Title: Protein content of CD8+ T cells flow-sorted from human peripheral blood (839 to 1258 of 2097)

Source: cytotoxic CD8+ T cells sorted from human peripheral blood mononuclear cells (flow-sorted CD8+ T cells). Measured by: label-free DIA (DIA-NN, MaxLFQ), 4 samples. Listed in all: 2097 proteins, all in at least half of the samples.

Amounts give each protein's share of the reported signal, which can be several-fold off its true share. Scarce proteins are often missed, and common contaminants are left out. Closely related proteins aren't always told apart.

839. HSPA4 | 120 ppm
840. CD3G | 120 ppm
841. SERPINB6 | 120 ppm
842. STAT5B | 120 ppm
843. B2M | 120 ppm
844. PREP | 120 ppm
845. SEC61B | 120 ppm
846. OGFR | 120 ppm
847. EIF3F | 120 ppm
848. CD5 | 120 ppm
849. GIMAP7 | 120 ppm
850. PDHA1 | 120 ppm
851. IDH1 | 120 ppm
852. DARS1 | 120 ppm
853. H1-0 | 120 ppm
854. ADPGK | 120 ppm
855. RUNX3 | 120 ppm
856. TXNL1 | 120 ppm
857. PABPN1 | 120 ppm
858. DENND2D | 120 ppm
859. PSMD3 | 120 ppm
860. PSMD11 | 120 ppm
861. TSPO | 120 ppm
862. MTHFD1 | 120 ppm
863. SERPINB7 | 120 ppm
864. OXCT1 | 120 ppm
865. UGGT1 | 120 ppm
866. ATP6V1A | 120 ppm
867. SEC24C | 120 ppm
868. RBM12 | 120 ppm
869. PSMC6 | 120 ppm
870. SART3 | 120 ppm
871. RCSD1 | 120 ppm
872. LARS1 | 120 ppm
873. THRAP3 | 120 ppm
874. RPS10 | 120 ppm
875. FNTA | 110 ppm
876. CAMK4 | 110 ppm
877. VAMP8 | 110 ppm
878. ALDOC | 110 ppm
879. SMARCA5 | 110 ppm
880. CAMK2D | 110 ppm
881. DEF6 | 110 ppm
882. SARS1 | 110 ppm
883. PTPRCAP | 110 ppm
884. OPTN | 110 ppm
885. KARS1 | 110 ppm
886. PARVG | 110 ppm
887. RPRD1B | 110 ppm
888. CPT1A | 110 ppm
889. ZNF512 | 110 ppm
890. CTSC | 110 ppm
891. DNAJA1 | 110 ppm
892. DPYSL2 | 110 ppm
893. PTER | 110 ppm
894. PRPS1 | 110 ppm
895. RGS18 | 110 ppm, seen in 3 of 4
896. DNAJA2 | 110 ppm
897. AKR7A2 | 110 ppm
898. DDX24 | 110 ppm
899. SLC25A11 | 110 ppm
900. BCLAF1 | 110 ppm
901. TSG101 | 110 ppm
902. FLNB | 110 ppm
903. RAB35 | 110 ppm
904. PRMT5 | 110 ppm
905. SMU1 | 110 ppm
906. EPB41 | 110 ppm
907. ANKRD44 | 110 ppm
908. PPT1 | 110 ppm
909. RBM39 | 110 ppm
910. GLRX3 | 110 ppm
911. M6PR | 110 ppm
912. PUF60 | 110 ppm
913. PTK2B | 110 ppm
914. NAXE | 110 ppm
915. ATP5PO | 110 ppm
916. OSGEP | 110 ppm
917. PSMD14 | 110 ppm
918. EIF3K | 110 ppm
919. SERPINA3 | 110 ppm
920. COPS3 | 110 ppm
921. EIF3A | 110 ppm
922. DPP3 | 110 ppm
923. NEDD8 | 110 ppm
924. GRK2 | 100 ppm
925. TMED10 | 100 ppm
926. GARS1 | 100 ppm
927. ESYT2 | 100 ppm
928. ADA | 100 ppm
929. RAB6A | 100 ppm
930. NIBAN1 | 100 ppm
931. NSF | 100 ppm
932. BZW1 | 100 ppm
933. TOMM70 | 100 ppm
934. VAPA | 100 ppm
935. RAP2B | 100 ppm
936. AP2M1 | 100 ppm
937. STK24 | 100 ppm
938. RANGAP1 | 100 ppm
939. PXN | 100 ppm
940. GOT1 | 100 ppm
941. NDUFV1 | 100 ppm
942. PSMC5 | 100 ppm
943. IKZF1 | 100 ppm
944. U2AF2 | 100 ppm
945. RANBP2 | 100 ppm
946. AIMP1 | 100 ppm
947. SMARCC2 | 100 ppm
948. CARS1 | 100 ppm
949. SEC61A1 | 99 ppm
950. PABPC1 | 99 ppm
951. SHMT2 | 99 ppm
952. ABCF1 | 99 ppm
953. MYH13 | 98 ppm
954. SNRPB2 | 98 ppm
955. CIRBP | 98 ppm
956. IVD | 98 ppm
957. BOD1L1 | 98 ppm
958. DHRS7 | 98 ppm
959. HYOU1 | 98 ppm
960. C19orf53 | 98 ppm
961. APOD | 97 ppm
962. CTSS | 97 ppm
963. DHX15 | 97 ppm
964. SLC25A1 | 96 ppm
965. NDRG1 | 96 ppm
966. GBP2 | 96 ppm
967. PSMD1 | 96 ppm
968. UPF1 | 96 ppm
969. LRP1 | 96 ppm
970. ATP6V1B2 | 96 ppm
971. MYH7 | 95 ppm
972. DKC1 | 95 ppm
973. CYB5B | 95 ppm
974. HSPG2 | 95 ppm, seen in 3 of 4
975. ABRAXAS2 | 95 ppm
976. RO60 | 95 ppm
977. GNPDA1 | 95 ppm
978. GSDMD | 95 ppm
979. PFKP | 95 ppm
980. ACP1 | 95 ppm
981. ZC3HAV1 | 95 ppm
982. CRLF3 | 95 ppm
983. PBDC1 | 95 ppm
984. AGFG1 | 94 ppm
985. UCHL5 | 93 ppm
986. NME2 | 93 ppm
987. RPS17 | 93 ppm
988. THYN1 | 92 ppm
989. TCERG1 | 92 ppm
990. RGS10 | 92 ppm
991. NAPRT | 92 ppm
992. COPZ1 | 92 ppm
993. RAB10 | 92 ppm
994. NDUFS3 | 92 ppm
995. NCK1 | 92 ppm
996. NAPA | 92 ppm
997. EIF5 | 92 ppm
998. G3BP1 | 92 ppm
999. ARHGAP4 | 91 ppm
1000. HAL | 91 ppm
1001. LSM14A | 91 ppm
1002. FDPS | 91 ppm
1003. IQGAP2 | 91 ppm
1004. NARS1 | 91 ppm
1005. ABCE1 | 91 ppm
1006. CMAS | 91 ppm
1007. THEMIS | 91 ppm
1008. BLVRA | 91 ppm
1009. RAVER1 | 91 ppm
1010. ARF6 | 91 ppm
1011. MTPN | 90 ppm
1012. IARS2 | 90 ppm
1013. GPX1 | 90 ppm
1014. PSMC4 | 90 ppm
1015. NELFB | 90 ppm
1016. VPS26A | 90 ppm
1017. COPS4 | 90 ppm
1018. IMPDH2 | 89 ppm
1019. TXNRD1 | 89 ppm
1020. CHMP1B | 89 ppm
1021. NASP | 89 ppm
1022. COPG1 | 89 ppm
1023. USP7 | 89 ppm
1024. GSS | 89 ppm
1025. SERPINA12 | 89 ppm
1026. EIF4G1 | 89 ppm
1027. OLA1 | 88 ppm
1028. PPP2CB/PPP2CA | 88 ppm
1029. DVL2 | 88 ppm
1030. LHPP | 88 ppm
1031. NSUN2 | 88 ppm
1032. ARHGAP1 | 88 ppm
1033. MSL1 | 88 ppm, seen in 2 of 4
1034. MYOF | 88 ppm
1035. ACOT9 | 87 ppm
1036. TPP2 | 87 ppm
1037. PPA1 | 87 ppm
1038. STOM | 87 ppm
1039. NDUFA4 | 87 ppm
1040. CIAPIN1 | 87 ppm
1041. EIF4E | 86 ppm
1042. DDX6 | 86 ppm
1043. PML | 86 ppm
1044. RIPOR2 | 86 ppm
1045. BTF3L4 | 86 ppm
1046. NOLC1 | 86 ppm
1047. SEPTIN2 | 86 ppm
1048. RPL32 | 86 ppm
1049. SUMO1 | 86 ppm
1050. RAB27A | 86 ppm
1051. SERPINB8 | 86 ppm
1052. RCC1 | 85 ppm
1053. VARS1 | 85 ppm
1054. MYH2 | 85 ppm
1055. SRRM2 | 85 ppm
1056. SLC25A20 | 85 ppm
1057. POLR2B | 85 ppm
1058. ADSS2 | 85 ppm
1059. NAE1 | 85 ppm
1060. RAD23A | 85 ppm
1061. PPP1R2 | 84 ppm
1062. RNPS1 | 84 ppm
1063. EDF1 | 84 ppm
1064. DSTN | 84 ppm
1065. CSRP1 | 84 ppm
1066. UBQLN2 | 83 ppm
1067. NUP93 | 83 ppm
1068. DOCK8 | 83 ppm
1069. CREB1 | 83 ppm
1070. ECHDC1 | 83 ppm
1071. DCTN2 | 83 ppm
1072. SPCS2 | 82 ppm
1073. WDR43 | 82 ppm
1074. GLYR1 | 82 ppm
1075. LIMD2 | 82 ppm
1076. RASSF2 | 82 ppm
1077. SUPT16H | 82 ppm
1078. NUTF2 | 82 ppm
1079. Q6ZSR9 – Uncharacterized protein FLJ45252 | 82 ppm
1080. RBM17 | 82 ppm
1081. DAD1 | 81 ppm
1082. CDV3 | 81 ppm
1083. PRMT1 | 81 ppm
1084. ACADS | 81 ppm
1085. RNF213 | 81 ppm
1086. PYCARD | 81 ppm
1087. MCMBP | 81 ppm, seen in 2 of 4
1088. CYCS | 80 ppm
1089. ARHGEF6 | 80 ppm
1090. FHL1 | 80 ppm
1091. SERPINB2 | 80 ppm, seen in 3 of 4
1092. CDKN2AIP | 80 ppm
1093. PIK3R1 | 80 ppm
1094. METAP2 | 80 ppm
1095. SNRPB/SNRPN | 79 ppm
1096. ACIN1 | 79 ppm
1097. HPRT1 | 79 ppm
1098. FKBP4 | 79 ppm
1099. EIF2S2 | 79 ppm
1100. DCXR | 79 ppm
1101. MAT2A | 79 ppm
1102. OSBP | 79 ppm
1103. CAD | 78 ppm
1104. PEPD | 78 ppm
1105. IRF2BP2 | 78 ppm, seen in 3 of 4
1106. SELENOH | 78 ppm
1107. ATP1B3 | 78 ppm
1108. PRCP | 78 ppm
1109. GHITM | 78 ppm
1110. PANK4 | 77 ppm
1111. SFXN3 | 77 ppm
1112. DCK | 77 ppm
1113. UBE2M | 77 ppm
1114. ARRB1 | 77 ppm
1115. PAICS | 77 ppm
1116. GSN | 77 ppm
1117. ENOPH1 | 76 ppm
1118. DDX5 | 76 ppm
1119. MARS1 | 76 ppm
1120. PSMC3 | 76 ppm
1121. RTRAF | 76 ppm
1122. EIF2A | 76 ppm
1123. CST6 | 75 ppm
1124. AKR1A1 | 75 ppm
1125. FUBP3 | 75 ppm
1126. CPSF7 | 75 ppm
1127. SMARCD2 | 75 ppm
1128. SNRNP40 | 75 ppm
1129. TMX3 | 75 ppm
1130. PLPBP | 75 ppm
1131. SYNCRIP | 75 ppm
1132. RAB5A | 74 ppm
1133. ADPRS | 74 ppm
1134. ADSL | 74 ppm
1135. UBE2D3 | 74 ppm
1136. ARL8B | 74 ppm
1137. ITPA | 73 ppm
1138. TYMP | 73 ppm
1139. CBR3 | 73 ppm
1140. TPR | 73 ppm
1141. PPP1R9B | 73 ppm
1142. AFG3L2 | 73 ppm
1143. CYB5R3 | 73 ppm
1144. CDK6 | 73 ppm, seen in 3 of 4
1145. SUCLA2 | 72 ppm
1146. PRPF6 | 72 ppm
1147. BPNT1 | 72 ppm
1148. PSMD8 | 72 ppm
1149. SKP1 | 72 ppm
1150. MNDA | 72 ppm, seen in 2 of 4
1151. LSM6 | 71 ppm, seen in 3 of 4
1152. PPAT | 71 ppm
1153. DDX3X | 71 ppm
1154. SAR1A | 71 ppm
1155. SYNGR2 | 71 ppm
1156. GSPT1 | 71 ppm
1157. QDPR | 71 ppm
1158. COPS5 | 70 ppm
1159. CD53 | 70 ppm
1160. CAMK2G | 70 ppm
1161. NOSIP | 70 ppm
1162. PRRC2C | 70 ppm
1163. GCLM | 70 ppm
1164. BTF3 | 70 ppm
1165. PPP2R2A | 70 ppm
1166. NDUFS7 | 69 ppm
1167. VTA1 | 69 ppm
1168. SH3GLB2 | 69 ppm
1169. MYH16 | 69 ppm, seen in 3 of 4
1170. PCYT1A | 69 ppm
1171. ME1 | 69 ppm
1172. CPSF1 | 69 ppm
1173. SMARCB1 | 69 ppm
1174. TRA2A | 69 ppm
1175. SUGT1 | 69 ppm
1176. GLO1 | 69 ppm
1177. SH3GLB1 | 68 ppm
1178. PSMD12 | 68 ppm
1179. UBA3 | 68 ppm
1180. MTAP | 68 ppm
1181. MLEC | 68 ppm
1182. MBOAT7 | 68 ppm
1183. STRAP | 68 ppm
1184. DCTN1 | 68 ppm
1185. ERP44 | 68 ppm
1186. REEP5 | 67 ppm
1187. NAGK | 67 ppm
1188. FLOT2 | 67 ppm
1189. FAM107B | 67 ppm
1190. RGS19 | 67 ppm
1191. PSPC1 | 67 ppm
1192. CASP1 | 67 ppm
1193. PPIH | 67 ppm
1194. NIF3L1 | 67 ppm
1195. FN3KRP | 67 ppm
1196. ATP5PD | 66 ppm
1197. CKB | 66 ppm
1198. MGST3 | 66 ppm
1199. SRP72 | 66 ppm
1200. SNX2 | 66 ppm
1201. UBXN1 | 66 ppm
1202. PPM1G | 66 ppm
1203. PPCS | 66 ppm
1204. GYG1 | 66 ppm
1205. PLBD1 | 65 ppm
1206. RPIA | 65 ppm
1207. SNX6 | 65 ppm
1208. SEC31A | 65 ppm
1209. PPM1F | 65 ppm
1210. DDX19A/DDX19B | 65 ppm
1211. WARS1 | 65 ppm
1212. MAT2B | 65 ppm
1213. TOP1 | 64 ppm
1214. COX5B | 64 ppm
1215. C11orf54 | 64 ppm
1216. EMG1 | 64 ppm
1217. PCYOX1 | 64 ppm
1218. LETM1 | 64 ppm
1219. DTYMK | 64 ppm
1220. CD2 | 64 ppm
1221. AP1M1 | 64 ppm
1222. PSMB7 | 64 ppm
1223. BAX | 63 ppm
1224. GRHPR | 63 ppm
1225. UNC13D | 63 ppm
1226. TIMM50 | 63 ppm
1227. YY1 | 63 ppm
1228. SAFB | 63 ppm
1229. POLR2C | 63 ppm
1230. PADI2 | 62 ppm
1231. IDH3G | 62 ppm
1232. PKN1 | 62 ppm
1233. UBQLN1 | 62 ppm
1234. TECR | 62 ppm
1235. SRP54 | 62 ppm
1236. NDUFS4 | 62 ppm
1237. SEC23A | 62 ppm
1238. TMED2 | 62 ppm
1239. TXNDC12 | 62 ppm
1240. GPS1 | 62 ppm
1241. SRPRB | 62 ppm
1242. SSRP1 | 62 ppm
1243. KIF2A | 62 ppm
1244. ZRANB2 | 61 ppm
1245. AARS1 | 61 ppm
1246. CDC5L | 61 ppm
1247. PRPF31 | 61 ppm
1248. DOCK10 | 61 ppm
1249. MAP2K3 | 61 ppm
1250. CTSB | 61 ppm
1251. SEC23B | 61 ppm
1252. GTF2I | 61 ppm
1253. VPS13C | 61 ppm
1254. PSMD6 | 61 ppm
1255. CRYBG1 | 61 ppm
1256. AP2S1 | 61 ppm
1257. HDDC3 | 60 ppm, seen in 3 of 4
1258. PMM2 | 60 ppm